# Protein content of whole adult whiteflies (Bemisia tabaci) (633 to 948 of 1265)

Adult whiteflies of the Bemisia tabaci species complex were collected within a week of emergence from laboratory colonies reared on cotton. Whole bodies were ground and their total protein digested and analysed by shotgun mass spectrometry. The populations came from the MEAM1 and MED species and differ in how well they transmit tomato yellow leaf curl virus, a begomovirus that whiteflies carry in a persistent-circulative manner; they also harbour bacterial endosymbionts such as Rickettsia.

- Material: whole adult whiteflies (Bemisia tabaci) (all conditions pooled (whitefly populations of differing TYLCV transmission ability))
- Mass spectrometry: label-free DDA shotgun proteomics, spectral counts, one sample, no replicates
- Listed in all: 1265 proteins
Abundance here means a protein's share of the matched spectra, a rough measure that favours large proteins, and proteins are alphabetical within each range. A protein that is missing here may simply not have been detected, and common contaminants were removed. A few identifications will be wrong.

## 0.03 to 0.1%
- A0A223FQY7 – Glutathione S-transferase O1
- A0A7S5HGM8 – Phosphotransferase
- BEMITA_LOCUS1005 – Large ribosomal subunit protein uL3m
- BEMITA_LOCUS10256 – Ras-related protein Rab-1A
- BEMITA_LOCUS10365 – Sex-lethal
- BEMITA_LOCUS10369 – WH2 domain-containing protein
- BEMITA_LOCUS1076 – 26S proteasome non-ATPase regulatory subunit 7
- BEMITA_LOCUS10832 – ERC protein 2
- BEMITA_LOCUS10912 – Chaperonin
- BEMITA_LOCUS11181 – Thioredoxin domain-containing protein
- BEMITA_LOCUS1119 – GTP-binding nuclear protein
- BEMITA_LOCUS11206 – Eukaryotic translation initiation factor 5
- BEMITA_LOCUS11857 – PUA domain-containing protein
- BEMITA_LOCUS11862 – RNA helicase
- BEMITA_LOCUS11963 – NADP-dependent oxidoreductase domain-containing protein
- BEMITA_LOCUS11964 – NADP-dependent oxidoreductase domain-containing protein
- BEMITA_LOCUS1197 – F-actin-capping protein subunit alpha
- BEMITA_LOCUS11999 – Cuticular protein
- BEMITA_LOCUS12605 – pyridoxal 5'-phosphate synthase
- BEMITA_LOCUS12814 – Prohormone-3
- BEMITA_LOCUS12820 – Superoxide dismutase
- BEMITA_LOCUS13166 – Microtubule-associated protein
- BEMITA_LOCUS1320 – Large ribosomal subunit protein eL18
- BEMITA_LOCUS13243 – FERM domain-containing protein
- BEMITA_LOCUS13487 – Barrier-to-autointegration factor-like protein
- BEMITA_LOCUS1350 – Enoyl-[acyl-carrier-protein] reductase, mitochondrial
- BEMITA_LOCUS13584 – RRM domain-containing protein
- BEMITA_LOCUS13659 – FAS1 domain-containing protein
- BEMITA_LOCUS13826 – NADH dehydrogenase [ubiquinone] 1 alpha subcomplex subunit 9, mitochondrial
- BEMITA_LOCUS13831 – small monomeric GTPase
- BEMITA_LOCUS13913 – RRM domain-containing protein
- BEMITA_LOCUS14047 – Arf-GAP domain-containing protein
- BEMITA_LOCUS14049 – Ubiquitin thioesterase OTU
- BEMITA_LOCUS14165 – RRM domain-containing protein
- BEMITA_LOCUS14220 – Tubulin beta chain
- BEMITA_LOCUS14348 – Cytosol aminopeptidase domain-containing protein
- BEMITA_LOCUS1602 – Coiled-coil domain-containing protein 25
- BEMITA_LOCUS1652 – RRM domain-containing protein
- BEMITA_LOCUS1786 – Annexin
- BEMITA_LOCUS1943 – PDZ domain-containing protein
- BEMITA_LOCUS202 – Ribose-phosphate pyrophosphokinase 2
- BEMITA_LOCUS2048 – Adenosylhomocysteinase
- BEMITA_LOCUS2232 – Gamma-soluble NSF attachment protein
- BEMITA_LOCUS2447 – Microtubule-associated protein RP/EB family member 1
- BEMITA_LOCUS2885 – Peptidase M20 dimerisation domain-containing protein
- BEMITA_LOCUS2981 – Ig-like domain-containing protein
- BEMITA_LOCUS3226 – peptidylprolyl isomerase
- BEMITA_LOCUS3381 – Proteasome subunit alpha type
- BEMITA_LOCUS3651 – RNA helicase
- BEMITA_LOCUS3830 – Large ribosomal subunit protein eL6
- BEMITA_LOCUS3853 – Enoyl reductase (ER) domain-containing protein
- BEMITA_LOCUS415 – Uncharacterized protein
- BEMITA_LOCUS4200 – Cuticle protein
- BEMITA_LOCUS4222 – Cuticle protein
- BEMITA_LOCUS4345 – Fibronectin type-III domain-containing protein
- BEMITA_LOCUS4387 – Phosphotransferase
- BEMITA_LOCUS4438 – SH3 domain-containing protein
- BEMITA_LOCUS4462 – Eukaryotic translation initiation factor 2 subunit 1
- BEMITA_LOCUS4485 – Tr-type G domain-containing protein
- BEMITA_LOCUS4502 – Cytochrome c oxidase assembly factor 7
- BEMITA_LOCUS4511 – FK506-binding protein
- BEMITA_LOCUS4684 – Phosphoglycolate phosphatase
- BEMITA_LOCUS4719 – Basement membrane-specific heparan sulfate proteoglycan core protein
- BEMITA_LOCUS4774 – MI domain-containing protein
- BEMITA_LOCUS4902 – Large ribosomal subunit protein mL52
- BEMITA_LOCUS4981 – GMP reductase
- BEMITA_LOCUS5213 – Large ribosomal subunit protein eL33
- BEMITA_LOCUS5272 – Large ribosomal subunit protein eL30
- BEMITA_LOCUS5341 – J domain-containing protein
- BEMITA_LOCUS5572 – NUCB1-like N-terminal domain-containing protein
- BEMITA_LOCUS5919 – Reticulocalbin-3
- BEMITA_LOCUS5944 – calcium/calmodulin-dependent protein kinase
- BEMITA_LOCUS6319 – Cuticular protein
- BEMITA_LOCUS6364 – Uncharacterized protein
- BEMITA_LOCUS6541 – Large ribosomal subunit protein eL14
- BEMITA_LOCUS6597 – 60S ribosomal protein L32
- BEMITA_LOCUS6621 – Large ribosomal subunit protein eL27
- BEMITA_LOCUS6747 – Large ribosomal subunit protein eL28
- BEMITA_LOCUS6846 – Small ribosomal subunit protein mS23
- BEMITA_LOCUS6962 – Uncharacterized protein
- BEMITA_LOCUS6983 – Ribosomal protein
- BEMITA_LOCUS7248 – Prefoldin subunit 2
- BEMITA_LOCUS7350 – SP23.8
- BEMITA_LOCUS7430 – Calponin-homology (CH) domain-containing protein
- BEMITA_LOCUS7508 – Transcription elongation factor
- BEMITA_LOCUS7584 – peptide-methionine (S)-S-oxide reductase
- BEMITA_LOCUS763 – Uncharacterized protein
- BEMITA_LOCUS7780 – NADH dehydrogenase [ubiquinone] 1 alpha subcomplex assembly factor 3
- BEMITA_LOCUS7895 – 60S ribosomal protein L36
- BEMITA_LOCUS8032 – Cuticle protein
- BEMITA_LOCUS8040 – Tyrosine--tRNA ligase
- BEMITA_LOCUS8061 – rRNA 2'-O-methyltransferase fibrillarin
- BEMITA_LOCUS815 – Ras-related protein Rab-32
- BEMITA_LOCUS819 – Glycogen debranching enzyme
- BEMITA_LOCUS8388 – Ketoreductase domain-containing protein
- BEMITA_LOCUS8432 – 27 kDa hemolymph protein
- BEMITA_LOCUS8435 – Paramyosin
- BEMITA_LOCUS8472 – Protein alan shepard
- BEMITA_LOCUS8888 – tRNA (uracil(54)-C(5))-methyltransferase
- BEMITA_LOCUS9000 – Uncharacterized protein
- BEMITA_LOCUS9020 – Death-associated protein 1
- BEMITA_LOCUS9053 – Uncharacterized protein
- BEMITA_LOCUS9170 – ClpX-type ZB domain-containing protein
- BEMITA_LOCUS9183 – RRM domain-containing protein
- BEMITA_LOCUS9220 – SH3 domain-containing protein
- BEMITA_LOCUS9251 – EH domain-containing protein 1
- BEMITA_LOCUS9416 – Myogenesis-regulating glycosidase-like
- BEMITA_LOCUS9630 – NADH dehydrogenase [ubiquinone] 1 alpha subcomplex subunit 13
- BEMITA_LOCUS9897 – Large ribosomal subunit protein uL18m
- BEMITA_LOCUS9983 – LIM zinc-binding domain-containing protein
- OBP1 – Odorant binding protein 1

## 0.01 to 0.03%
- A0A7S5HGH5 – Apolipophorin
- A0A7S5LK45 – Cytoplasmic aconitate hydratase
- A0A9E8AH33 – Cystatin domain-containing protein
- BEMITA_LOCUS10116 – Peptidase C1A papain C-terminal domain-containing protein
- BEMITA_LOCUS10156 – ATP synthase subunit f, mitochondrial
- BEMITA_LOCUS10179 – RRM domain-containing protein
- BEMITA_LOCUS10257 – Serrate RNA effector molecule homolog
- BEMITA_LOCUS10278 – Acireductone dioxygenase
- BEMITA_LOCUS10311 – Tyrosinase copper-binding domain-containing protein
- BEMITA_LOCUS10318 – Uncharacterized protein
- BEMITA_LOCUS10388 – Ras-like GTP-binding protein Rho1
- BEMITA_LOCUS10392 – Uncharacterized protein
- BEMITA_LOCUS10409 – 40S ribosomal protein S27
- BEMITA_LOCUS10435 – Thioredoxin domain-containing protein
- BEMITA_LOCUS10470 – Septin-type G domain-containing protein
- BEMITA_LOCUS10486 – Cell surface glycoprotein 1
- BEMITA_LOCUS10610 – Large ribosomal subunit protein mL40
- BEMITA_LOCUS10733 – MIR domain-containing protein
- BEMITA_LOCUS10760 – Band 7 domain-containing protein
- BEMITA_LOCUS10772 – Large ribosomal subunit protein mL38
- BEMITA_LOCUS10845 – Uncharacterized protein
- BEMITA_LOCUS10925 – CCHC-type domain-containing protein
- BEMITA_LOCUS10927 – Ubiquitin-conjugating enzyme E2-18 kDa
- BEMITA_LOCUS11030 – Alcohol dehydrogenase-like N-terminal domain-containing protein
- BEMITA_LOCUS11200 – Eukaryotic translation initiation factor 3 subunit H
- BEMITA_LOCUS11202 – 1-Cys peroxiredoxin
- BEMITA_LOCUS11255 – glutathione transferase
- BEMITA_LOCUS11281 – PABS domain-containing protein
- BEMITA_LOCUS11319 – YLP motif-containing protein 1
- BEMITA_LOCUS11509 – Glutamate synthase
- BEMITA_LOCUS11533 – Persulfide dioxygenase ETHE1, mitochondrial
- BEMITA_LOCUS11573 – UBX domain-containing protein 1
- BEMITA_LOCUS1160 – Sorbitol dehydrogenase
- BEMITA_LOCUS11755 – Uncharacterized protein
- BEMITA_LOCUS11794 – Large ribosomal subunit protein uL6
- BEMITA_LOCUS11809 – Pumilio
- BEMITA_LOCUS11836 – NADH-cytochrome b5 reductase
- BEMITA_LOCUS11877 – Uncharacterized protein
- BEMITA_LOCUS11914 – Leucine-rich PPR motif-containing protein, mitochondrial
- BEMITA_LOCUS11951 – FAS1 domain-containing protein
- BEMITA_LOCUS11960 – NADP-dependent oxidoreductase domain-containing protein
- BEMITA_LOCUS1205 – Uncharacterized protein
- BEMITA_LOCUS12074 – Uncharacterized protein
- BEMITA_LOCUS12096 – long-chain-fatty-acid--CoA ligase
- BEMITA_LOCUS12280 – 60S ribosomal protein L18a
- BEMITA_LOCUS12328 – lysozyme
- BEMITA_LOCUS12513 – Large ribosomal subunit protein uL23 N-terminal domain-containing protein
- BEMITA_LOCUS12533 – Eukaryotic translation initiation factor 3 subunit A
- BEMITA_LOCUS12549 – Glucose-methanol-choline oxidoreductase N-terminal domain-containing protein
- BEMITA_LOCUS12602 – Juvenile hormone acid methyltransferase
- BEMITA_LOCUS12680 – Uncharacterized protein
- BEMITA_LOCUS12737 – Carboxylic ester hydrolase
- BEMITA_LOCUS12838 – Peptidase M1 leukotriene A4 hydrolase/aminopeptidase C-terminal domain-containing protein
- BEMITA_LOCUS12844 – Nucleoporin NSP1-like C-terminal domain-containing protein
- BEMITA_LOCUS12863 – guanylate kinase
- BEMITA_LOCUS12929 – Carboxylesterase type B domain-containing protein
- BEMITA_LOCUS12987 – Methionine aminopeptidase
- BEMITA_LOCUS13035 – Smoothelin domain-containing protein
- BEMITA_LOCUS13044 – Uncharacterized protein
- BEMITA_LOCUS1307 – PID domain-containing protein
- BEMITA_LOCUS13071 – Pre-mRNA-processing factor 19
- BEMITA_LOCUS13088 – Large ribosomal subunit protein uL29m
- BEMITA_LOCUS13144 – NAD(+) kinase
- BEMITA_LOCUS13179 – Uncharacterized protein
- BEMITA_LOCUS13215 – Uncharacterized protein
- BEMITA_LOCUS1324 – Mitochondrial import inner membrane translocase subunit TIM50
- BEMITA_LOCUS13282 – Protein FAM136A
- BEMITA_LOCUS13283 – Chemosensory protein
- BEMITA_LOCUS13323 – Signal recognition particle 19 kDa protein
- BEMITA_LOCUS1340 – Reticulocalbin-3
- BEMITA_LOCUS13450 – Uncharacterized protein
- BEMITA_LOCUS13485 – Receptor-type tyrosine-protein phosphatase N2
- BEMITA_LOCUS13620 – Fumarylacetoacetase-like C-terminal domain-containing protein
- BEMITA_LOCUS13880 – Protein kinase C and casein kinase substrate in neurons protein 2
- BEMITA_LOCUS13932 – Small ribosomal subunit protein uS5m
- BEMITA_LOCUS13933 – Large ribosomal subunit protein uL15
- BEMITA_LOCUS13958 – Thiamin pyrophosphokinase thiamin-binding domain-containing protein
- BEMITA_LOCUS14025 – cystathionine gamma-lyase
- BEMITA_LOCUS14148 – Drebrin-like protein
- BEMITA_LOCUS14207 – Dolichyl-diphosphooligosaccharide--protein glycosyltransferase subunit 1
- BEMITA_LOCUS14219 – Histone H2A
- BEMITA_LOCUS14268 – BRO1 domain-containing protein
- BEMITA_LOCUS14314 – Upstream activation factor subunit spp27
- BEMITA_LOCUS1460 – V-type proton ATPase subunit C
- BEMITA_LOCUS1510 – Large ribosomal subunit protein uL22
- BEMITA_LOCUS1552 – NADH dehydrogenase [ubiquinone] 1 alpha subcomplex subunit 6
- BEMITA_LOCUS1638 – Heat shock factor-binding protein 1
- BEMITA_LOCUS1867 – Uncharacterized protein
- BEMITA_LOCUS1883 – NECAP PHear domain-containing protein
- BEMITA_LOCUS2075 – histidine--tRNA ligase
- BEMITA_LOCUS2077 – Methionine aminopeptidase 2
- BEMITA_LOCUS2084 – Alanine--tRNA ligase
- BEMITA_LOCUS2145 – Large ribosomal subunit protein bL21m
- BEMITA_LOCUS2163 – 4-aminobutyrate aminotransferase
- BEMITA_LOCUS2313 – Mitochondrial transcription rescue factor 1 C-terminal domain-containing protein
- BEMITA_LOCUS2361 – Agenet-like domain-containing protein
- BEMITA_LOCUS2622 – Phenoloxidase-activating factor 2
- BEMITA_LOCUS2662 – Uncharacterized protein
- BEMITA_LOCUS2770 – Cyclase
- BEMITA_LOCUS278 – HMG box domain-containing protein
- BEMITA_LOCUS2869 – Glycine cleavage system H protein
- BEMITA_LOCUS2986 – Haloacid dehalogenase-like hydrolase domain-containing 5
- BEMITA_LOCUS3071 – Transcription elongation regulator 1
- BEMITA_LOCUS3087 – Cytochrome b5 heme-binding domain-containing protein
- BEMITA_LOCUS3155 – F-actin-capping protein subunit beta
- BEMITA_LOCUS318 – Hcy-binding domain-containing protein
- BEMITA_LOCUS3394 – Uncharacterized protein
- BEMITA_LOCUS3461 – Peptidase C1A papain C-terminal domain-containing protein
- BEMITA_LOCUS3576 – Uncharacterized protein
- BEMITA_LOCUS3683 – Transcriptional coactivator p15 (PC4) C-terminal domain-containing protein
- BEMITA_LOCUS374 – ZP domain-containing protein
- BEMITA_LOCUS381 – 3'(2'),5'-bisphosphate nucleotidase 1
- BEMITA_LOCUS3851 – Mitochondrial nucleoid factor 1
- BEMITA_LOCUS3858 – Translocon-associated protein subunit alpha
- BEMITA_LOCUS3881 – Small ribosomal subunit protein uS7 domain-containing protein
- BEMITA_LOCUS3902 – U8 snoRNA-decapping enzyme
- BEMITA_LOCUS392 – 40S ribosomal protein S15a
- BEMITA_LOCUS4216 – Cuticle protein
- BEMITA_LOCUS4228 – Cuticle protein
- BEMITA_LOCUS4264 – N-acetyltransferase domain-containing protein
- BEMITA_LOCUS4463 – Presequence protease, mitochondrial
- BEMITA_LOCUS4474 – Uncharacterized protein
- BEMITA_LOCUS4501 – MSP domain-containing protein
- BEMITA_LOCUS4647 – Prefoldin subunit 4
- BEMITA_LOCUS466 – Corrinoid adenosyltransferase MMAB
- BEMITA_LOCUS4698 – Sans fille
- BEMITA_LOCUS4709 – Uncharacterized protein
- BEMITA_LOCUS5057 – Uncharacterized protein
- BEMITA_LOCUS5099 – NADH dehydrogenase [ubiquinone] 1 beta subcomplex subunit 11, mitochondrial
- BEMITA_LOCUS521 – Protein MIX23
- BEMITA_LOCUS5304 – Glutaredoxin-related protein 5, mitochondrial
- BEMITA_LOCUS5394 – OV-16 antigen
- BEMITA_LOCUS5535 – Mitochondrial cytochrome c oxidase subunit VIc/VIIs domain-containing protein
- BEMITA_LOCUS5546 – V-SNARE coiled-coil homology domain-containing protein
- BEMITA_LOCUS5629 – Ribosomal protein L19
- BEMITA_LOCUS5637 – Uncharacterized protein
- BEMITA_LOCUS5756 – HTH La-type RNA-binding domain-containing protein
- BEMITA_LOCUS5757 – Uncharacterized protein
- BEMITA_LOCUS5824 – Uncharacterized protein
- BEMITA_LOCUS5965 – Rab GDP dissociation inhibitor
- BEMITA_LOCUS602 – NADH dehydrogenase [ubiquinone] 1 beta subcomplex subunit 8, mitochondrial
- BEMITA_LOCUS604 – Large ribosomal subunit protein uL24m
- BEMITA_LOCUS6121 – Fasciclin-2
- BEMITA_LOCUS6164 – Large ribosomal subunit protein bL17m
- BEMITA_LOCUS6168 – Peptidase C1A papain C-terminal domain-containing protein
- BEMITA_LOCUS6196 – Mitochondrial import inner membrane translocase subunit
- BEMITA_LOCUS622 – Large ribosomal subunit protein mL50
- BEMITA_LOCUS6221 – Peptide-methionine (R)-S-oxide reductase
- BEMITA_LOCUS6316 – Uncharacterized protein
- BEMITA_LOCUS6322 – LisH domain-containing protein
- BEMITA_LOCUS6398 – Lambda-crystallin
- BEMITA_LOCUS6448 – Uncharacterized protein
- BEMITA_LOCUS6601 – Ankyrin-3
- BEMITA_LOCUS6765 – Aubergine-like protein
- BEMITA_LOCUS6843 – Dihydrodipicolinate synthase-like
- BEMITA_LOCUS6884 – Elongation factor Ts, mitochondrial
- BEMITA_LOCUS6928 – Phosphatidylinositol transfer protein N-terminal domain-containing protein
- BEMITA_LOCUS6948 – Ribonuclease UK114-like protein
- BEMITA_LOCUS7018 – Nidogen
- BEMITA_LOCUS7126 – EF-hand domain-containing protein
- BEMITA_LOCUS7165 – Uncharacterized protein
- BEMITA_LOCUS7510 – Reelin domain-containing protein
- BEMITA_LOCUS7577 – RNA helicase
- BEMITA_LOCUS7644 – J domain-containing protein
- BEMITA_LOCUS774 – Lon protease homolog, mitochondrial
- BEMITA_LOCUS7833 – T-complex protein 1 subunit theta
- BEMITA_LOCUS7858 – Nucleoprotein TPR
- BEMITA_LOCUS7900 – Uncharacterized protein
- BEMITA_LOCUS8003 – Charged multivesicular body protein 5
- BEMITA_LOCUS8041 – Small ribosomal subunit protein uS4
- BEMITA_LOCUS8052 – Succinate dehydrogenase assembly factor 2, mitochondrial
- BEMITA_LOCUS8123 – ubiquitinyl hydrolase 1
- BEMITA_LOCUS8196 – SWI/SNF complex subunit SMARCC2
- BEMITA_LOCUS8296 – Uncharacterized protein
- BEMITA_LOCUS83 – Charged multivesicular body protein 1b
- BEMITA_LOCUS8413 – Protein E(Sev)2B
- BEMITA_LOCUS8488 – pyridoxal 5'-phosphate synthase
- BEMITA_LOCUS86 – Apoptosis-inducing factor 1, mitochondrial
- BEMITA_LOCUS8667 – Pro-resilin
- BEMITA_LOCUS8825 – Uncharacterized protein
- BEMITA_LOCUS8899 – Uncharacterized protein
- BEMITA_LOCUS8950 – Chitin-binding type-2 domain-containing protein
- BEMITA_LOCUS8951 – Chitin-binding type-2 domain-containing protein
- BEMITA_LOCUS8958 – THAP-type domain-containing protein
- BEMITA_LOCUS9048 – Uncharacterized protein
- BEMITA_LOCUS909 – UBC core domain-containing protein
- BEMITA_LOCUS9093 – Multiple coagulation factor deficiency protein 2
- BEMITA_LOCUS9094 – 60S ribosomal protein L7a
- BEMITA_LOCUS9113 – Large ribosomal subunit protein uL23m
- BEMITA_LOCUS9166 – PCI domain-containing protein
- BEMITA_LOCUS9253 – omega-amidase
- BEMITA_LOCUS9357 – proteasome endopeptidase complex
- BEMITA_LOCUS9362 – Uncharacterized protein
- BEMITA_LOCUS9429 – Dumpy
- BEMITA_LOCUS9492 – Mucin-5AC
- BEMITA_LOCUS9588 – ATP-dependent 6-phosphofructokinase
- BEMITA_LOCUS9598 – CAP-Gly domain-containing protein
- BEMITA_LOCUS9619 – UDP-glucose 4-epimerase
- BEMITA_LOCUS9687 – E1 ubiquitin-activating enzyme
- BEMITA_LOCUS9780 – Thioredoxin domain-containing protein
- BEMITA_LOCUS9841 – CSD domain-containing protein
- coq7 – 5-demethoxyubiquinone hydroxylase, mitochondrial
- E2GLM4 – Hsp70
- PHGPX1 – Glutathione peroxidase
- V9HZ11 – Vitellogenin